Arabidopsis thaliana At5g10020 – Probable inactive receptor kinase At5g10020 [Q0WR59]

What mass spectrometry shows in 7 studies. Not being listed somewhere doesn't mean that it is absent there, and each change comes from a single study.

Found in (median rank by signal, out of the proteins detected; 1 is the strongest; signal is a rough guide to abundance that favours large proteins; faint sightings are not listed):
- whole plant	no. 3500 of 10000 (1 study)
- seed	no. 3100 of 7800 (1 study)
- seedling	no. 3200 of 6300 (2 studies, 3200 to 3300)
- root	no. 4200 of 7800 (2 studies, 3100 to 5200)

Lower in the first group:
- seedlings of Arabidopsis thaliana Col-0; 150 mM NaCl for 2 days vs untreated, in Col-0: quantified only in Col-0 control (n=3)